## Cep76 Centrosomal protein of 76 kDa, Rattus norvegicus

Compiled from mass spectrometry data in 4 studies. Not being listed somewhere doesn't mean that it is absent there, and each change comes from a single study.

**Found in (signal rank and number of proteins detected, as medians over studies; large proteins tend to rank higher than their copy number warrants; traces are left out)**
  cerebellum molecular layer — #690 of 5100 (1 study)
  brain — #1600 of 6100 (2 studies, 1500 to 1700)
  cerebellar white matter — #1500 of 4900 (1 study)

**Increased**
  hearts of young Sprague-Dawley rats, males and females pooled | doxorubicin vs saline | 2.3× (n=6)